**HMT3 (Homocysteine S-methyltransferase 3), Arabidopsis thaliana**

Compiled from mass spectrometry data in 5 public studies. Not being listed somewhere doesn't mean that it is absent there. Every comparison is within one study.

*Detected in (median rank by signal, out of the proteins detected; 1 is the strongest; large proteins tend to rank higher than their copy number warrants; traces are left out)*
- seed — #2000 of 7800 (1 study)
- dry seed — #1500 of 2800 (1 study)
- seedling — #4000 of 6100 (1 study)

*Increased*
- seeds of Arabidopsis thaliana accession Cvi-0 vs seeds of Arabidopsis thaliana accession Col-0; Cvi-0 vs Col-0, imbibed seeds, monosomal fraction: quantified only in Cvi IM mono (n=3)
- Arabidopsis thaliana Col-0 plants; carbon starvation vs control with carbon: 2.9x (n=4)
- Arabidopsis thaliana plants; carbon starvation vs control with carbon, in atg5 knockout: 6.1x (n=4)
- Arabidopsis thaliana plants; carbon starvation vs control with carbon, in atg7 knockout: 7.6x (n=4)
- Arabidopsis thaliana plants; carbon starvation vs control with carbon, in atg8 nine-gene mutant: 5x (n=4)
- Arabidopsis thaliana plants; nitrogen starvation vs control with nitrogen, in atg8 nine-gene mutant: 3.5x (n=4)

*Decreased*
- seeds of Arabidopsis thaliana accession Col-0; imbibed (48 h) vs after-ripened seeds, monosomal fraction: quantified only in Col AR mono (n=3)